Proteins of wild-type mouse hippocampus at 2 months of age (rows 1–353 of 4247)

Hippocampi of young wild-type mice, used as controls in a 5xFAD Alzheimer's model study, were homogenised in guanidinium buffer. The soluble proteins were digested and analysed by label-free mass spectrometry.

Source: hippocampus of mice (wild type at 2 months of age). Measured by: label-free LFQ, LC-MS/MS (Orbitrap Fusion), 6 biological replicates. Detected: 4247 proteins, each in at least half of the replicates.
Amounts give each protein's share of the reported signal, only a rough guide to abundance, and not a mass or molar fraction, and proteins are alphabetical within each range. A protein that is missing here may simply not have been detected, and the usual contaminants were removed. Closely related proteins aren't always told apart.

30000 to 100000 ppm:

| gene | protein name |
| --- | --- |
| Actg1 | Actin, cytoplasmic 2 |
| Tuba1b | Tubulin alpha-1B chain |
| Tubb2a | Tubulin beta-2A chain |

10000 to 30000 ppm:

| gene name | protein name |
| --- | --- |
| Atp1a3 | Sodium/potassium-transporting ATPase subunit alpha-3 |
| Atp5f1a | ATP synthase F(1) complex subunit alpha, mitochondrial |
| Atp5f1b | ATP synthase F(1) complex catalytic subunit beta, mitochondrial |
| Ckb | Creatine kinase B-type |
| Cltc | Clathrin heavy chain 1 |
| Dpysl2 | Dihydropyrimidinase-related protein 2 |
| Gapdh | Glyceraldehyde-3-phosphate dehydrogenase |
| Hbb-b1 | Hemoglobin subunit beta-1 |
| Sptan1 | Spectrin alpha chain, non-erythrocytic 1 |
| Ywhaz | 14-3-3 protein zeta/delta |

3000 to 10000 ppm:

| gene | description |
| --- | --- |
| Aco2 | Aconitate hydratase, mitochondrial |
| Aldoa | Fructose-bisphosphate aldolase A |
| Atp1b1 | Sodium/potassium-transporting ATPase subunit beta-1 |
| Atp6v1a | V-type proton ATPase catalytic subunit A |
| Calm1 | Calmodulin |
| Camk2a | Calcium/calmodulin-dependent protein kinase type II subunit alpha |
| Camk2b | Calcium/calmodulin-dependent protein kinase type II subunit beta |
| Cfl1 | Cofilin-1 |
| Cnp | 2',3'-cyclic-nucleotide 3'-phosphodiesterase |
| Crmp1 | Dihydropyrimidinase-related protein 1 |
| Dnm1 | Dynamin-1 |
| Dync1h1 | Cytoplasmic dynein 1 heavy chain 1 |
| Eno1 | Alpha-enolase |
| Eno2 | Gamma-enolase |
| Gdi1 | Rab GDP dissociation inhibitor alpha |
| Glul | Glutamine synthetase |
| Gnao1 | Guanine nucleotide-binding protein G(o) subunit alpha |
| Gnb1 | Guanine nucleotide-binding protein G(I)/G(S)/G(T) subunit beta-1 |
| Got2 | Aspartate aminotransferase, mitochondrial |
| Gpi | Glucose-6-phosphate isomerase |
| H4c1 | Histone H4 |
| Hba | Hemoglobin subunit alpha |
| Hist1h2bp/H2bc12/H2bc3/… | Histone H2B type 1-P |
| Hk1 | Hexokinase-1 |
| Hsp90ab1 | Heat shock protein HSP 90-beta |
| Hspa8 | Heat shock cognate 71 kDa protein |
| Hspd1 | 60 kDa heat shock protein, mitochondrial |
| Map2 | Microtubule-associated protein 2 |
| Mbp | Myelin basic protein |
| Mdh1 | Malate dehydrogenase, cytoplasmic |
| Mdh2 | Malate dehydrogenase, mitochondrial |
| Nsf | Vesicle-fusing ATPase |
| Pgk1 | Phosphoglycerate kinase 1 |
| Pkm | Pyruvate kinase PKM |
| Plp1 | Myelin proteolipid protein |
| Ppia | Peptidyl-prolyl cis-trans isomerase A |
| Slc1a2 | Excitatory amino acid transporter 2 |
| Slc25a4 | ADP/ATP translocase 1 |
| Sptbn1 | Spectrin beta chain, non-erythrocytic 1 |
| Stxbp1 | Syntaxin-binding protein 1 |
| Syn1 | Synapsin-1 |
| Syn2 | Synapsin-2 |
| Syt1 | Synaptotagmin-1 |
| Tpi1 | Triosephosphate isomerase |
| Tubb4b | Tubulin beta-4B chain |
| Uchl1 | Ubiquitin carboxyl-terminal hydrolase isozyme L1 |
| Vdac1 | Non-selective voltage-gated ion channel VDAC1 |
| Ywhae | 14-3-3 protein epsilon |
| Ywhag | 14-3-3 protein gamma |

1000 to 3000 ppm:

| gene | protein |
| --- | --- |
| Actbl2 | Beta-actin-like protein 2 |
| Actc1 | Actin, alpha cardiac muscle 1 |
| Actn1 | F-actin cross-linking protein |
| Actr3 | Actin-related protein 3 |
| Add1 | Alpha-adducin |
| Alb | Albumin |
| Aldoc | Fructose-bisphosphate aldolase C |
| Ank2 | Ankyrin-2 |
| Ap2a1 | AP-2 complex subunit alpha-1 |
| Ap2a2 | AP-2 complex subunit alpha-2 |
| Ap2b1 | AP-2 complex subunit beta |
| Ap2m1 | AP-2 complex subunit mu |
| Arf3 | ADP-ribosylation factor 3 |
| Atp1a1 | Sodium/potassium-transporting ATPase subunit alpha-1 |
| Atp1a2 | Sodium/potassium-transporting ATPase subunit alpha-2 |
| Atp2a2 | Sarcoplasmic/endoplasmic reticulum calcium ATPase 2 |
| Atp2b1 | Plasma membrane calcium-transporting ATPase 1 |
| Atp5f1c | ATP synthase F(1) complex subunit gamma, mitochondrial |
| Atp5pb | ATP synthase peripheral stalk subunit b, mitochondrial |
| Atp5pd | ATP synthase peripheral stalk subunit d, mitochondrial |
| Atp5po | ATP synthase peripheral stalk subunit OSCP, mitochondrial |
| Atp6v0a1 | V-type proton ATPase 116 kDa subunit a 1 |
| Atp6v0d1 | V-type proton ATPase subunit d 1 |
| Atp6v1b2 | V-type proton ATPase subunit B, brain isoform |
| Atp6v1e1 | V-type proton ATPase subunit E 1 |
| Basp1 | Brain acid soluble protein 1 |
| Cadps | Calcium-dependent secretion activator 1 |
| Cand1 | Cullin-associated NEDD8-dissociated protein 1 |
| Ckmt1 | Creatine kinase U-type, mitochondrial |
| Cntn1 | Contactin-1 |
| Cox4i1 | Cytochrome c oxidase subunit 4 isoform 1, mitochondrial |
| Cox5a | Cytochrome c oxidase subunit 5A, mitochondrial |
| Crym | Ketimine reductase mu-crystallin |
| Cs | Citrate synthase, mitochondrial |
| Dlat | Dihydrolipoyllysine-residue acetyltransferase component of pyruvate dehydrogenase complex, mitochondrial |
| Dld | Dihydrolipoyl dehydrogenase, mitochondrial |
| Dmxl2 | DmX-like protein 2 |
| Dnm1l | Dynamin-1-like protein |
| Dpysl3 | Dihydropyrimidinase-related protein 3 |
| Eef1a1 | Elongation factor 1-alpha 1 |
| Eef1a2 | Elongation factor 1-alpha 2 |
| Eef2 | Elongation factor 2 |
| Gda | Guanine deaminase |
| Gfap | Glial fibrillary acidic protein |
| Gls | Glutaminase kidney isoform, mitochondrial |
| Glud1 | Glutamate dehydrogenase 1, mitochondrial |
| Gm20390 | Nucleoside diphosphate kinase |
| Got1 | Aspartate aminotransferase, cytoplasmic |
| Gpd2 | Glycerol-3-phosphate dehydrogenase, mitochondrial |
| Gpm6a | Neuronal membrane glycoprotein M6-a |
| Gstm1 | Glutathione S-transferase Mu 1 |
| H2ac15 | Histone H2A type 1-K |
| H3-3a/H3-5 | Histone H3.3 |
| Hnrnpa2b1 | Heterogeneous nuclear ribonucleoproteins A2/B1 |
| Hsp90aa1 | Heat shock protein HSP 90-alpha |
| Hspa12a | Heat shock 70 kDa protein 12A |
| Hspa4 | Heat shock 70 kDa protein 4 |
| Idh3a | Isocitrate dehydrogenase [NAD] subunit alpha, mitochondrial |
| Idh3b | Isocitrate dehydrogenase [NAD] subunit, mitochondrial |
| Ina | Alpha-internexin |
| Ldha | L-lactate dehydrogenase A chain |
| Ldhb | L-lactate dehydrogenase B chain |
| Map1a | Microtubule-associated protein 1A |
| Map1b | Microtubule-associated protein 1B |
| Map6 | Microtubule-associated protein 6 |
| Mapk1 | Mitogen-activated protein kinase 1 |
| Mapt | Microtubule-associated protein tau |
| Mtco2 | Cytochrome c oxidase subunit 2 |
| Napb | Beta-soluble NSF attachment protein |
| Ncam1 | Neural cell adhesion molecule 1 |
| Ncdn | Neurochondrin |
| Ndufs1 | NADH-ubiquinone oxidoreductase 75 kDa subunit, mitochondrial |
| Nefl | Neurofilament light polypeptide |
| Nefm | Neurofilament medium polypeptide |
| Pacsin1 | Protein kinase C and casein kinase substrate in neurons protein 1 |
| Pdha1 | Pyruvate dehydrogenase E1 component subunit alpha, somatic form, mitochondrial |
| Pdhb | Pyruvate dehydrogenase E1 component subunit beta, mitochondrial |
| Pebp1 | Phosphatidylethanolamine-binding protein 1 |
| Pgam1 | Phosphoglycerate mutase 1 |
| Ppp2r1a | Serine/threonine-protein phosphatase 2A 65 kDa regulatory subunit A alpha isoform |
| Ppp3ca | Protein phosphatase 3 catalytic subunit alpha |
| Prdx5 | Peroxiredoxin-5, mitochondrial |
| Prdx6 | Peroxiredoxin-6 |
| Prkcg | Protein kinase C gamma type |
| Pygb | Glycogen phosphorylase, brain form |
| Rab3a | Ras-related protein Rab-3A |
| Rps27a | Ubiquitin-ribosomal protein eS31 fusion protein |
| Sdha | Succinate dehydrogenase [ubiquinone] flavoprotein subunit, mitochondrial |
| Septin5 | Septin-5 |
| Septin7 | Septin |
| Sh3gl2 | Endophilin-A1 |
| Slc1a3 | Excitatory amino acid transporter 1 |
| Slc25a12 | Electrogenic aspartate/glutamate antiporter SLC25A12, mitochondrial |
| Slc25a3 | Solute carrier family 25 member 3 |
| Snap25 | Synaptosomal-associated protein 25 |
| Snap91 | Clathrin coat assembly protein AP180 |
| Snca | Alpha-synuclein |
| Sptbn2 | Spectrin beta chain |
| Stx1b | Syntaxin-1B |
| Syngap1 | Ras/Rap GTPase-activating protein SynGAP |
| Synj1 | Synaptojanin-1 |
| Syp | Synaptophysin |
| Thy1 | Thy-1 membrane glycoprotein |
| Tmsb4x | Thymosin beta-4 |
| Tnr | Tenascin-R |
| Tppp | Tubulin polymerization-promoting protein |
| Tuba1a | Tubulin alpha-1A chain |
| Tuba4a | Tubulin alpha-4A chain |
| Tubb3 | Tubulin beta-3 chain |
| Tubb4a | Tubulin beta-4A chain |
| Tubb5 | Tubulin beta-5 chain |
| Uba1 | Ubiquitin-like modifier-activating enzyme 1 |
| Uqcrc1 | Cytochrome b-c1 complex subunit 1, mitochondrial |
| Uqcrc2 | Cytochrome b-c1 complex subunit 2, mitochondrial |
| Vamp2 | Vesicle-associated membrane protein 2 |
| Vcp | Transitional endoplasmic reticulum ATPase |
| Vdac2 | Non-selective voltage-gated ion channel VDAC2 |
| Vsnl1 | Visinin-like protein 1 |
| Ywhab | 14-3-3 protein beta/alpha |
| Ywhah | 14-3-3 protein eta |
| Ywhaq | 14-3-3 protein theta |

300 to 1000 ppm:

| gene | name |
| --- | --- |
| Aak1 | AP2-associated protein kinase 1 |
| Abat | 4-aminobutyrate aminotransferase, mitochondrial |
| Acat1 | Acetyl-CoA acetyltransferase, mitochondrial |
| Acot7 | Cytosolic acyl coenzyme A thioester hydrolase |
| Actr2 | Actin-related protein 2 |
| Add2 | Beta-adducin |
| Ahcyl1 | S-adenosylhomocysteine hydrolase-like protein 1 |
| Ak1 | Adenylate kinase isoenzyme 1 |
| Aldh5a1 | Succinate-semialdehyde dehydrogenase, mitochondrial |
| Amph | Amphiphysin |
| Ap1b1 | AP-1 complex subunit beta-1 |
| Arhgdia | Rho GDP-dissociation inhibitor 1 |
| Arpc1a | Actin-related protein 2/3 complex subunit 1A |
| Arpc2 | Actin-related protein 2/3 complex subunit 2 |
| Atp1b2 | Sodium/potassium-transporting ATPase subunit beta-2 |
| Atp2b2 | Plasma membrane calcium-transporting ATPase 2 |
| Atp2b3 | Calcium-transporting ATPase |
| Atp6v0c | V-type proton ATPase 16 kDa proteolipid subunit c |
| Atp6v1c1 | V-type proton ATPase subunit C 1 |
| Atp6v1g2 | V-type proton ATPase subunit G 2 |
| Atp6v1h | V-type proton ATPase subunit H |
| Bin1 | Myc box-dependent-interacting protein 1 |
| Bsn | Protein bassoon |
| Ca2 | Carbonic anhydrase 2 |
| Calb2 | Calretinin |
| Calr | Calreticulin |
| Camkv | CaM kinase-like vesicle-associated protein |
| Canx | Calnexin |
| Cap1 | Adenylyl cyclase-associated protein 1 |
| Capza2 | F-actin-capping protein subunit alpha-2 |
| Capzb | F-actin-capping protein subunit beta |
| Cct2 | T-complex protein 1 subunit beta |
| Cct3 | T-complex protein 1 subunit gamma |
| Cct5 | T-complex protein 1 subunit epsilon |
| Cct6a | T-complex protein 1 subunit zeta |
| Cct8 | T-complex protein 1 subunit theta |
| Cisd1 | CDGSH iron-sulfur domain-containing protein 1 |
| Coro1a | Coronin-1A |
| Cox6a1 | Cytochrome c oxidase subunit 6A1, mitochondrial |
| Cplx2 | Complexin-2 |
| Cpne6 | Copine-6 |
| Cracdl | Capping protein inhibiting regulator of actin like |
| Ctnna2 | Catenin alpha-2 |
| Ctnnb1 | Catenin beta-1 |
| Cycs | Cytochrome c, somatic |
| Cyfip2 | Cytoplasmic FMR1-interacting protein 2 |
| Dbn1 | Drebrin |
| Dclk1 | Serine/threonine-protein kinase DCLK1 |
| Ddah1 | N(G),N(G)-dimethylarginine dimethylaminohydrolase 1 |
| Dlg2 | Disks large homolog 2 |
| Dlg4 | Disks large homolog 4 |
| Dnajc6 | Auxilin |
| Dpp6 | A-type potassium channel modulatory protein DPP6 |
| Dpysl4 | Dihydropyrimidinase-related protein 4 |
| Dpysl5 | Dihydropyrimidinase-related protein 5 |
| Dstn | Destrin |
| Dynll1 | Dynein light chain 1, cytoplasmic |
| Eif4a2 | Eukaryotic initiation factor 4A-II |
| Epb41l1 | Band 4.1-like protein 1 |
| Epb41l3 | Band 4.1-like protein 3 |
| Fasn | Fatty acid synthase |
| Fh | Fumarate hydratase, mitochondrial |
| Fscn1 | Fascin |
| Gap43 | Neuromodulin |
| Gatd3 | Glutamine amidotransferase-like class 1 domain-containing protein 3, mitochondrial |
| Gdi2 | Rab GDP dissociation inhibitor beta |
| Gnaq | Guanine nucleotide-binding protein G(q) subunit alpha |
| Gnb2 | Guanine nucleotide-binding protein G(I)/G(S)/G(T) subunit beta-2 |
| Gria2 | Glutamate receptor 2 |
| Gstm5 | Glutathione S-transferase Mu 5 |
| Gstp1/Gstp2 | Glutathione S-transferase P 1 |
| H1-4 | Histone H1.4 |
| Hnrnpa3 | Heterogeneous nuclear ribonucleoprotein A3 |
| Hnrnpk | Heterogeneous nuclear ribonucleoprotein K |
| Hnrnpu | Heterogeneous nuclear ribonucleoprotein U |
| Hpca | Neuron-specific calcium-binding protein hippocalcin |
| Hpcal1 | Hippocalcin-like protein 1 |
| Hpcal4 | Hippocalcin-like protein 4 |
| Hsp90b1 | Endoplasmin |
| Hspa4l | Heat shock 70 kDa protein 4L |
| Hspa5 | Endoplasmic reticulum chaperone BiP |
| Hspa9 | Stress-70 protein, mitochondrial |
| Hspe1 | 10 kDa heat shock protein, mitochondrial |
| Hsph1 | Heat shock protein 105 kDa |
| Idh3g | Isocitrate dehydrogenase [NAD] subunit gamma 1, mitochondrial |
| Immt | MICOS complex subunit Mic60 |
| Kpnb1 | Importin subunit beta-1 |
| Map2k1 | Dual specificity mitogen-activated protein kinase kinase 1 |
| Matr3 | Matrin-3 |
| Mif | Macrophage migration inhibitory factor |
| Myh10 | Myosin-10 |
| Myo5a | Unconventional myosin-Va |
| Napg | Gamma-soluble NSF attachment protein |
| Nckap1 | Nck-associated protein 1 |
| Ndrg2 | Protein NDRG2 |
| Ndufa10 | NADH dehydrogenase [ubiquinone] 1 alpha subcomplex subunit 10, mitochondrial |
| Ndufa9 | NADH dehydrogenase [ubiquinone] 1 alpha subcomplex subunit 9, mitochondrial |
| Ndufs2 | NADH dehydrogenase [ubiquinone] iron-sulfur protein 2, mitochondrial |
| Ndufv1 | NADH dehydrogenase [ubiquinone] flavoprotein 1, mitochondrial |
| Nfasc | Neurofascin |
| Npepps | Puromycin-sensitive aminopeptidase |
| Nptn | Neuroplastin |
| Nrcam | Neuronal cell adhesion molecule |
| Ogdh | 2-oxoglutarate dehydrogenase complex component E1 |
| Opa1 | Dynamin-like GTPase OPA1, mitochondrial |
| Otub1 | Ubiquitin thioesterase OTUB1 |
| Oxct1 | Succinyl-CoA:3-ketoacid coenzyme A transferase 1, mitochondrial |
| Oxr1 | Oxidation resistance protein 1 |
| Palm | Paralemmin-1 |
| Park7 | Parkinson disease protein 7 homolog |
| Pc | Pyruvate carboxylase, mitochondrial |
| Pdia3 | Protein disulfide-isomerase A3 |
| Pdxk | Pyridoxal kinase |
| Pea15 | Astrocytic phosphoprotein PEA-15 |
| Pfkl | ATP-dependent 6-phosphofructokinase, liver type |
| Pfkm | ATP-dependent 6-phosphofructokinase, muscle type |
| Pfkp | ATP-dependent 6-phosphofructokinase, platelet type |
| Pfn1 | Profilin-1 |
| Pfn2 | Profilin-2 |
| Phb1 | Prohibitin 1 |
| Plcb1 | 1-phosphatidylinositol 4,5-bisphosphate phosphodiesterase beta-1 |
| Plec | Plectin |
| Ppp1ca | Serine/threonine-protein phosphatase PP1-alpha catalytic subunit |
| Ppp2cb | Serine/threonine-protein phosphatase 2A catalytic subunit beta isoform |
| Ppp3r1 | Calcineurin subunit B type 1 |
| Prdx1 | Peroxiredoxin-1 |
| Prdx2 | Peroxiredoxin-2 |
| Rab1a | small monomeric GTPase |
| Rab2a | Ras-related protein Rab-2A |
| Rab6b | Ras-related protein Rab-6B |
| Rac1 | Ras-related C3 botulinum toxin substrate 1 |
| Rap1gds1 | Rap1 GTPase-GDP dissociation stimulator 1 |
| Rtn1 | Reticulon-1 |
| Rtn3 | Reticulon-3 |
| Rtn4 | Reticulon-4 |
| Septin11 | Septin-11 |
| Septin3 | Neuronal-specific septin-3 |
| Septin8 | Septin-8 |
| Sfxn3 | Sideroflexin-3 |
| Sirpa | Tyrosine-protein phosphatase non-receptor type substrate 1 |
| Sirt2 | NAD-dependent protein deacetylase sirtuin-2 |
| Slc12a5 | Solute carrier family 12 member 5 |
| Slc25a11 | Mitochondrial 2-oxoglutarate/malate carrier protein |
| Slc25a22 | Mitochondrial glutamate carrier 1 |
| Slc25a5 | ADP/ATP translocase 2 |
| Slc3a2 | Amino acid transporter heavy chain SLC3A2 |
| Slc4a4 | Anion exchange protein |
| Slc8a2 | Sodium/calcium exchanger 2 |
| Sncb | Beta-synuclein |
| Sod1 | Superoxide dismutase [Cu-Zn] |
| Sod2 | Superoxide dismutase [Mn], mitochondrial |
| Srcin1 | SRC kinase signaling inhibitor 1 |
| Stip1 | Stress-induced-phosphoprotein 1 |
| Stx1a | Syntaxin-1A |
| Sucla2 | Succinate--CoA ligase [ADP-forming] subunit beta, mitochondrial |
| Sv2a | Synaptic vesicle glycoprotein 2A |
| Sv2b | Synaptic vesicle glycoprotein 2B |
| Tagln3 | Transgelin-3 |
| Tcp1 | T-complex protein 1 subunit alpha |
| Tkt | Transketolase |
| Tmod2 | Tropomodulin-2 |
| Tomm70 | Mitochondrial import receptor subunit TOM70 |
| Tpm3 | Tropomyosin 3, gamma |
| Tufm | Elongation factor Tu, mitochondrial |
| Uqcrfs1 | Cytochrome b-c1 complex subunit Rieske, mitochondrial |
| Usp5 | Ubiquitin carboxyl-terminal hydrolase 5 |
| Vdac3 | Non-selective voltage-gated ion channel VDAC3 |
| Vps35 | Vacuolar protein sorting-associated protein 35 |
| Wdr1 | WD repeat-containing protein 1 |
| Wdr7 | WD repeat-containing protein 7 |

Tubulins, actin and glycolytic enzymes rank highest, alongside neuronal proteins such as CaMKII, MAP2, synapsin-1 and the glial glutamate transporter EAAT2. Hemoglobin chains reflect blood retained in the tissue.